ACA10 (Calcium-transporting ATPase 10, plasma membrane-type), Oryza sativa

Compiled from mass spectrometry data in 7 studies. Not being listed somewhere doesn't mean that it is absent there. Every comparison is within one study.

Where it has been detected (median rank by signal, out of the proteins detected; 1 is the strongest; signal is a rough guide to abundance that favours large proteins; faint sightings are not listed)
leaf (Oryza sativa with Magnaporthe oryzae): rank 400 of 2300 (1 study)
seed: rank 1400 of 6000 (1 study)
leaf: rank 1400 of 6200 (5 studies, 580 to 2500)
shoot (Oryza sativa with Rhizoctonia solani): rank 1600 of 4300 (1 study)
shoot: rank 1700 of 4300 (1 study)
seedling: rank 2600 of 4200 (1 study)